# NUDT14, Nudix hydrolase 14, Sus scrofa

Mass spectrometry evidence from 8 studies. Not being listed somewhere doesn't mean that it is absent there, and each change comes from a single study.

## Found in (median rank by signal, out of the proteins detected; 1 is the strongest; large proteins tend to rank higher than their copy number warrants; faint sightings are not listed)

- fermented sausage (Sus scrofa with Lactococcus lactis) | rank 440 of 1900 (1 study)
- cerebral cortex | rank 2100 of 4600 (1 study)
- pancreas | rank 2800 of 6900 (1 study)
- pituitary gland | rank 3200 of 6400 (1 study)
- longissimus dorsi muscle | rank 2800 of 5100 (1 study)
- caudate nucleus | rank 2900 of 5100 (1 study)
- lung | rank 3400 of 6100 (1 study)
- pancreatic ductal organoids | rank 5600 of 8300 (1 study)

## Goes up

- backfat of Ningxiang barrow pigs; 240 days vs 60 days of age: 1.3× (n=3)
- backfat of Ningxiang barrow pigs; 360 days vs 60 days of age: 1.5× (n=3)
- longissimus dorsi muscle of large-body Lijiang pigs; 6 months vs 0 months old, large-body Lijiang pigs: 2.2× (n=3)
- longissimus dorsi muscle of small-body Lijiang pigs; 6 months vs 0 months old, small-body Lijiang pigs: 1.8× (n=3)